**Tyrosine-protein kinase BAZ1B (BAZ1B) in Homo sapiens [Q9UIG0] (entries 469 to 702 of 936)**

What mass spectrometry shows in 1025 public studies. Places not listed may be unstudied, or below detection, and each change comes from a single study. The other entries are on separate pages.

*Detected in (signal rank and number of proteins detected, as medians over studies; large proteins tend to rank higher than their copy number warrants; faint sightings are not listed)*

• H1299 cells [#2500 of 7300 (3 studies, 1100 to 4100)]
• nasal epithelium ALI culture (Homo sapiens with Severe acute respiratory syndrome coronavirus 2) [#1900 of 4300 (1 study)]
• diffuse intrinsic pontine glioma cells [#1500 of 2600 (1 study)]
• SU-DIPGXIII cells [#1500 of 2600 (1 study)]
• HUVEC [#2400 of 6500 (5 studies, 2100 to 3200)]
• CD8+ T cells [#1500 of 2600 (1 study)]
• granulosa cells [#2000 of 4600 (3 studies, 1500 to 2200)]
• HK-2 cells [#2000 of 4600 (2 studies, 1500 to 2500)]
• JHOC-5 cells [#2500 of 6900 (2 studies, 2300 to 2700)]
• HepAD38 cells [#2000 of 4400 (1 study)]
• leukemic stem/progenitor cells [#2700 of 7800 (1 study)]
• A549-ACE2 cells (Homo sapiens with Severe acute respiratory syndrome-related coronavirus) [#2300 of 5700 (1 study)]
• glioblastoma primary cells [#1700 of 3200 (1 study)]
• LS174T cells [#2400 of 6000 (1 study)]
• articular chondrocytes [#2600 of 7200 (1 study)]
• GSC456 glioblastoma stem cells [#2600 of 7000 (1 study)]
• iPSC-derived macrophages [#2600 of 7200 (2 studies, 2200 to 3000)]
• RPE1 cells [#2100 of 4600 (3 studies, 1600 to 2100)]
• chronic lymphocytic leukemia cells [#2000 of 4000 (2 studies, 1700 to 2200)]
• thyroid gland [#2000 of 4100 (2 studies, 1100 to 2900)]
• transplanted colon organoids [#2100 of 4700 (1 study)]
• BJ-5ta cells [#2500 of 6400 (1 study)]
• esophagus [#2400 of 5900 (2 studies, 2000 to 2800)]
• blood neutrophils [#2000 of 4000 (5 studies, 1800 to 2400)]
• pancreatic duct-like organoids [#2200 of 5200 (2 studies, 2200 to 2300)]
• lung endothelial cells [#2900 of 8500 (1 study)]
• H441 cells [#2800 of 7700 (2 studies, 2500 to 3100)]
• kidney endothelial cells [#2900 of 8500 (1 study)]
• ACHN cells [#1800 of 3400 (1 study)]
• VL-17A cells [#2500 of 6100 (1 study)]
• adipose tissue mast cells [#1700 of 3000 (1 study)]
• vertebra [#2400 of 5700 (1 study)]
• HBLAK cells [#1600 of 2400 (1 study)]
• epithelial cells [#1700 of 2900 (1 study)]
• 92-1 cells [#1700 of 2900 (1 study)]
• right atrium [#2400 of 5300 (1 study)]
• skin fibroblasts [#2100 of 4400 (5 studies, 1300 to 4900)]
• lung [#2800 of 7300 (4 studies, 1300 to 3600)]
• HBEC3-KT cells [#2200 of 4600 (1 study)]
• intracellular in epithelial cells (Pseudomonas aeruginosa with Homo sapiens) [#2100 of 4200 (1 study)]
• teratoma [#1900 of 3400 (1 study)]
• cholangiocytes [#2800 of 7500 (1 study)]
• brain microvascular endothelial cells [#2400 of 5300 (3 studies, 1600 to 2800)]
• N/TERT keratinocytes [#2300 of 4700 (1 study)]
• NCI-H1650 cells [#1900 of 3300 (1 study)]
• colorectal tumor [#3000 of 8000 (2 studies, 2600 to 3500)]
• kidney tubulointerstitium [#2800 of 6800 (1 study)]
• exocrine pancreas [#2600 of 5800 (2 studies, 2300 to 2800)]
• lung adenocarcinoma cells [#2900 of 7100 (2 studies, 550 to 5200)]
• skin mast cells [#1800 of 2900 (1 study)]
• neutrophils [#1900 of 3100 (4 studies, 1700 to 2900)]
• organotypic epidermis [#2800 of 6700 (1 study)]
• HFF-1 cells [#2500 of 5400 (3 studies, 1600 to 2600)]
• LP-1 cells [#3100 of 8100 (1 study)]
• KGN cells [#2300 of 4600 (2 studies, 2100 to 2500)]
• 2-cell embryo [#2700 of 6100 (1 study)]
• coronary artery smooth muscle cells [#2100 of 3700 (2 studies, 1800 to 2500)]
• trophoblast stem cells [#2500 of 5200 (2 studies, 1800 to 3200)]
• bronchial epithelial cells [#2100 of 3700 (1 study)]
• lung microvascular endothelial cells [#2400 of 4600 (1 study)]
• skull [#2300 of 4200 (2 studies, 2100 to 2500)]
• pancreatic islets [#2700 of 5800 (2 studies, 2400 to 3000)]
• PSN1 cells [#3300 of 8900 (1 study)]
• PeTa cells [#2100 of 3700 (1 study)]
• hepatocytes [#2400 of 4700 (2 studies, 2300 to 2600)]
• QH cells [#2100 of 3500 (1 study)]
• skin [#2600 of 5000 (2 studies, 2400 to 2700)]
• neuroepithelial stem cells [#2100 of 3200 (1 study)]
• cardiac organoids [#2100 of 3400 (1 study)]
• honeycomb cyst airway [#2200 of 3500 (1 study)]
• cardiac endothelial cells [#3300 of 8400 (1 study)]
• liver metastasis [#3100 of 7000 (1 study)]
• EA.hy926 cells [#3300 of 7900 (2 studies, 2300 to 4200)]
• hepatic stellate cells [#2900 of 6400 (1 study)]
• SK-OV-3 cells [#2300 of 3900 (3 studies, 2000 to 2900)]
• liver endothelial cells [#3400 of 8400 (1 study)]
• HEL cells [#2700 of 5500 (1 study)]
• iPSC-derived endothelial cells [#3000 of 6700 (1 study)]
• trophectoderm stem cells [#2000 of 3000 (1 study)]
• endothelial cells [#2500 of 4300 (1 study)]
• MEG-01 cells [#3200 of 7300 (2 studies, 2300 to 4100)]
• SK-HEP-1 cells [#2300 of 3600 (1 study)]
• germinal vesicle oocytes [#3000 of 6000 (1 study)]
• OPM-2 cells [#3400 of 8100 (1 study)]
• HFF-1 cells (Homo sapiens with Monkeypox virus) [#2100 of 3000 (1 study)]
• blood outgrowth endothelial cells [#3500 of 8300 (1 study)]
• glioblastoma tumor [#2200 of 3100 (1 study)]
• melanoma [#3400 of 7400 (2 studies, 1800 to 5000)]
• stem cell-derived islets [#2700 of 4700 (1 study)]
• SW1463 cells [#3700 of 8600 (1 study)]
• cerebellum [#2400 of 3500 (2 studies, 2300 to 2500)]
• left atrium [#2900 of 5300 (1 study)]
• aortic smooth muscle cells [#2900 of 5300 (1 study)]
• dermal lymphatic endothelial cells [#2800 of 4600 (1 study)]
• endometrium [#2600 of 4000 (1 study)]
• liver [#3000 of 5300 (5 studies, 1900 to 3500)]
• synovial fibroblasts [#3200 of 6000 (1 study)]
• heart left ventricle [#3100 of 5300 (2 studies, 1500 to 4600)]
• kidney [#3400 of 6400 (1 study)]
• stem cell-derived cardiomyocyte aggregates [#2700 of 4000 (1 study)]
• adrenal gland [#3600 of 6900 (2 studies, 3200 to 4100)]
• enteroids [#3500 of 6300 (1 study)]
• cultured adipocytes [#3400 of 6000 (1 study)]
• keratinocytes [#2900 of 4300 (1 study)]
• coronary artery endothelial cells [#3100 of 4800 (1 study)]
• bone marrow mesenchymal stromal cells [#3400 of 5800 (1 study)]
• mammary epithelial and breast cancer cell lines [#2900 of 4300 (1 study)]
• head and neck squamous cell carcinoma tumor [#4300 of 9200 (1 study)]
• colon goblet cells [#3700 of 6800 (1 study)]
• LPS141 cells [#3600 of 6600 (1 study)]
• oral squamous cell carcinoma [#3000 of 4600 (1 study)]
• white matter [#3700 of 6900 (1 study)]
• dentate gyrus [#3200 of 4900 (1 study)]
• brain [#3200 of 5100 (3 studies, 1400 to 3700)]
• pancreas [#3600 of 6300 (2 studies, 2800 to 4400)]
• intestinal epithelial cell monolayers [#3400 of 5500 (1 study)]
• EGI-1 cells [#3500 of 5800 (1 study)]
• left ventricle [#3300 of 5000 (3 studies, 2800 to 3600)]
• anterior lens capsule [#3500 of 5500 (1 study)]
• lung tumor [#4100 of 6800 (2 studies, 3700 to 4600)]
• AGS cells [#3600 of 5300 (3 studies, 3100 to 4000)]
• thoracic aorta [#4200 of 6800 (1 study)]
• liver spheroids [#4000 of 5900 (1 study)]
• placenta barrier model [#4400 of 7000 (1 study)]

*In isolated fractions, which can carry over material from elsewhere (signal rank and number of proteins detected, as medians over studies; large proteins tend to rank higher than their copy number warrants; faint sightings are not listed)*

• RPE1 cells, chromatin [#31 of 4600 (1 study)]
• Huh7 cells, nucleus [#61 of 4200 (1 study)]
• fibroblasts, nucleus [#100 of 6600 (1 study)]
• fibroblasts, nucleus (Homo sapiens with Murine respirovirus) [#110 of 6600 (1 study)]
• HEK293 cells, chromatin [#130 of 4500 (1 study)]
• U2OS cells, chromatin [#120 of 3600 (2 studies, 90 to 150)]
• H1299 cells, nuclear inclusions [#130 of 3300 (1 study)]
• HAP1 cells, nucleus [#120 of 2400 (1 study)]
• KBM-7 cells, chromatin [#150 of 3200 (1 study)]
• HCT116 cells, nucleus [#210 of 3100 (4 studies, 170 to 780)]
• BEL-1 cells, cell surface [#210 of 2300 (1 study)]
• SEM cells, cell surface [#220 of 2400 (1 study)]
• HL-60 cells, nucleus [#180 of 1600 (2 studies, 140 to 220)]
• kidney organoids, extracellular matrix [#280 of 3500 (1 study)]
• HEK293 cells, Sarkosyl-soluble fraction [#280 of 3300 (1 study)]
• RPE1 cells, DNA-protein cross-links [#230 of 2200 (1 study)]
• RS4;11 cells, cell surface [#260 of 2600 (1 study)]
• REH cells, cell surface [#260 of 2300 (1 study)]
• KOPN-8 cells, cell surface [#260 of 2100 (1 study)]
• metastatic melanoma tissue, extracellular vesicles [#440 of 6000 (1 study)]
• SK-BR-3 cells, membranes [#320 of 2500 (1 study)]
• HEK293F cells, nucleus [#470 of 5100 (1 study)]
• HEK293T cells, FUS droplets [#340 of 2400 (1 study)]
• BV-173 cells, cell surface [#360 of 2500 (1 study)]
• HEK293 cells, polysome fractions 11-20 [#360 of 2300 (1 study)]
• HEK293 cells, polysome fractions 9-10 [#420 of 2900 (1 study)]
• glioblastoma cells, mitochondria-associated membranes [#680 of 7500 (1 study)]
• U2OS cells, nucleus [#470 of 3100 (1 study)]
• AMO-1 cells, cell surface [#470 of 3000 (2 studies, 400 to 550)]
• foreskin fibroblasts, nucleus [#610 of 4500 (1 study)]
• SUP-B15 cells, cell surface [#440 of 2300 (1 study)]
• RPMI 8226 cells, cell surface [#530 of 2900 (2 studies, 410 to 640)]
• pancreatic cancer cell lines, nucleus [#530 of 2800 (1 study)]
• EBV B lymphoblastoid cells, cell surface [#520 of 2700 (1 study)]
• SU-DHL-5 cells, chromatin [#590 of 3400 (1 study)]
• ARH-77 cells, cell surface [#510 of 2500 (1 study)]
• Jurkat cells, nucleus [#450 of 1900 (1 study)]
• HBEC34-KT cells, culture medium [#740 of 5000 (1 study)]
• SH-SY5Y cells, extracellular neuromelanin-like granules [#460 of 1900 (1 study)]
• KM12L4a cells, culture medium [#550 of 2700 (1 study)]
• HEK293T cells, microsomes [#920 of 6400 (1 study)]
• iPSC-derived cardiac fibroblast matrix, decellularized extracellular matrix [#920 of 5700 (1 study)]
• iPSC-derived cortical neurons, insoluble fraction [#740 of 3200 (1 study)]
• TOM-1 cells, cell surface [#630 of 2300 (1 study)]
• L363 cells, cell surface [#760 of 3000 (1 study)]
• fibroblasts, organelles [#1200 of 6700 (1 study)]
• naive pluripotent stem cells, chromatin [#1100 of 5600 (1 study)]
• BLaER1 cells, chromatin [#1100 of 4800 (1 study)]
• MM.1S cells, cell surface [#860 of 2900 (1 study)]
• MDA-MB-231 cells, nucleus [#1100 of 4600 (1 study)]
• HEK293T cells, extracellular vesicles [#1000 of 4200 (1 study)]
• NCCIT cells, membranes [#960 of 3400 (1 study)]
• BEAS-2B cells, nucleus [#1000 of 3600 (1 study)]
• fibroblasts, organelles (Homo sapiens with Murine respirovirus) [#1400 of 6700 (1 study)]
• kidney organoids, cellular fraction [#1200 of 4100 (1 study)]
• engineered vascular tissue, ECM-enriched extract (guanidine) [#1700 of 7800 (1 study)]
• IMR-90 cells, insoluble fraction [#2000 of 7300 (1 study)]

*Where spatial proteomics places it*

• chromatin [U2OS cells, THP-1 cells, CFBE41o- cells, A549 cells]
• nucleus [NCI-H1568 cells, NCI-H1975 cells, NCI-H2009 cells, NCI-H727 cells, liver, HEK293 cells, SGBS adipocytes, iNeurons]
• nucleus, including nucleolus [HCC827 cells, MCF7 cells, NCI-H322 cells, U251 cells]

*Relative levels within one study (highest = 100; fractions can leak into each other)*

• embryoid bodies 100, induced pluripotent stem cells 70, foreskin fibroblasts 50
• SEM cells cell surface 100, REH cells cell surface 87, BEL-1 cells cell surface 81, KOPN-8 cells cell surface 72, down to TOM-1 cells cell surface 29
• RS4;11 cells 100, NB4 cells 74, U-937 cells 63, KG-1 cells 60, down to ME-1 cells 25
• SK-BR-3 cells membranes 100, PNT2 cells membranes 10
• induced pluripotent stem cells 100, iPSC-derived endothelial cells 18, HUVEC 13
• PH5CH hepatocytes 100, HuH-1 cells 68, HuH-6 cells 65, SNU-182 cells 59, down to SNU-387 cells 48
• K562 cells 100, Jurkat cells 97, SK-MEL-2 cells 68, NCI-H2030 cells 68, down to LPS141 cells 47
• AsPC-1 cells 100, PANC-1 cells 92, HPAC cells 68, MIA PaCa-2 cells 65, down to SW1990 cells 36
• K562 cells 100, A549 cells 83, MCF7 cells 70, Jurkat cells 66, down to HepG2 cells 22
• PH5CH cells 100, PH5CH-LTm cells 82, PH5CM-LTb1 cells 75, HuH-1 cells 68, down to SNU-387 cells 48
• IGROV1 cells 100, OVSAHO cells 98, A2780 cells 77, ES-2 cells 59, down to SK-OV-3 cells 24
• fractions of neural stem cells: nucleus 100, whole 5, cytosol 3
• NOMO-1 cells 100, K562 cells 44, MOLM-16 cells 30
• fractions of HEK293T cells: microsomes 100, whole 65, REEP5-positive ER membrane vesicles 54
• fractions of HEK293T cells: microsomes 100, whole 72, SEC61b-positive ER membrane vesicles 20

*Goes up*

• ITM2B knockdown vs control [migrasomes purified from human 786-O renal carcinoma cells]: 1.6-fold (n=3)
• HIV-1 and SARS-CoV-2 co-infection vs mock [primary human brain astrocytes cultured from healthy cortical tissue]: 1.5-fold (n=3)
• BT-549 triple-negative breast cancer cells vs non-tumorigenic MCF-10A cells [human BT-549 breast cancer cells vs human MCF-10A breast epithelial cells]: 11-fold (n=9)
• colorectal cancer tumor vs adjacent normal tissue [colon tissue from colorectal cancer patients]: 3.4-fold (n=45)
• embryoid bodies vs iPSCs [embryoid bodies differentiated from human hi12 iPSCs vs human hi12 induced pluripotent stem cells]: 1.4-fold (n=3)
• Barrett's esophagus vs normal esophagus [esophageal biopsies from humans]: 2.6-fold (n=5)
• neoplastic parenchyma vs histologically healthy acinar parenchyma [microdissected parenchymal regions of pancreas from pancreatic ductal adenocarcinoma patients]: 2.2-fold (n=9)
• invasive carcinoma vs FOXJ1-negative epithelium [laser-microdissected epithelial cells from human fallopian tube lesions and high-grade serous carcinoma]: 1.6-fold (n=6)
• YRDC knockdown vs control knockdown, both in high threonine medium [human GSC456 glioblastoma stem cells]: 1.3-fold (n=4)
• MLN4924 vs DMSO in complete medium [human HEK293T cells]: 1.6-fold (n=4)
• MG132 vs DMSO in cysteine-free medium [human HEK293T cells]: 1.5-fold (n=4)
• HCMV infection (48 h) vs mock, in wild-type cells [human HFF-1 foreskin fibroblasts]: 1.6-fold (n=4)
• HCMV infection (72 h) vs mock, in wild-type cells [human HFF-1 foreskin fibroblasts]: 1.6-fold (n=4)
• HCMV infection (72 h) vs mock, in ZAP knockout cells [human HFF-1 foreskin fibroblasts]: 1.5-fold (n=4)
• narciclasine (24 h) vs DMSO [human HMC3 microglial cells]: 1.5-fold (n=3)
• 50 µM mitragynine (24 h) vs DMSO vehicle [human HT-29 colorectal adenocarcinoma cells]: 1.8-fold (n=5)
• iPSC 201B7 vs parental dermal fibroblasts [human induced pluripotent stem cells 201B7 vs human dermal fibroblasts HDF1388 in culture]: 3.6-fold (n=3)
• day 3 of neuronal differentiation vs undifferentiated iPSCs [human KOLF2.1J iPSCs differentiated into neurons in culture]: 2.1-fold (n=5)
• day 7 of neuronal differentiation vs undifferentiated iPSCs [human KOLF2.1J iPSCs differentiated into neurons in culture]: 2.5-fold (n=5)
• day 5 vs day 0 of doxycycline-induced NGN3 differentiation [human NGN3-inducible iPSC-derived neurons (NGN3m line) differentiated in culture]: 2.2-fold (n=3)
• day 5 vs day 3 of doxycycline-induced NGN3 differentiation [human NGN3-inducible iPSC-derived neurons (NGN3m line) differentiated in culture]: 1.7-fold (n=3)
• day 7 of differentiation vs day 0 iPSCs [human Ff-I01 iPSCs differentiated into hepatocyte-like cells in 2D culture]: 1.7-fold (n=3)
• day 9 of differentiation vs day 0 iPSCs [human Ff-I01 iPSCs differentiated into hepatocyte-like cells in 2D culture]: 1.9-fold (n=3)
• day 11 of differentiation vs day 0 iPSCs [human Ff-I01 iPSCs differentiated into hepatocyte-like cells in 2D culture]: 1.9-fold (n=3)
• activation for 6 h vs unstimulated [human Jurkat T cells]: 1.5-fold (n=3)
• activation for 18 h vs unstimulated [human Jurkat T cells]: 1.9-fold (n=3)
• hepatocellular carcinoma tumor vs adjacent non-tumorous liver [immune cell-depleted cell pellets (tumor, hepatocyte and stromal cells) from liver tissue of patients with hepatocellular carcinoma]: 2.9-fold (n=29)
• large cell neuroendocrine carcinoma vs adenocarcinoma [early-stage non-small cell lung cancer tumours]: 1.4-fold (n=10)
• co-culture with neural progenitor cells vs spheroids alone [human MCF-7 breast cancer cells FACS-sorted from 3D spheroids]: 1.4-fold (n=4)
• MDA-MB-231 triple-negative breast cancer cells vs non-tumorigenic MCF-10A cells [human MDA-MB-231 breast cancer cells vs human MCF-10A breast epithelial cells]: 4.2-fold (n=9)
• E14 (1 µM, 18 h) vs DMSO [human MM.1S multiple myeloma cells]: 1.6-fold (n=4)
• wild-type COX4I1 cDNA vs empty vector [mitochondria isolated from COX4I1-knockout human MOLM-13 leukemia cells]: 1.6-fold (n=3)
• long-term endurance training vs untrained, in men [vastus lateralis skeletal muscle of adult men]: 1.4-fold (n=9)
• periprosthetic joint infection vs non-infectious arthroplasty failure [sonicate fluid from arthroplasty components removed at revision surgery from people]: 3.6-fold (n=24)
• oxaliplatin vs untreated, both with scramble siRNA [human SW620 colorectal cancer cells]: 2.9-fold (n=3)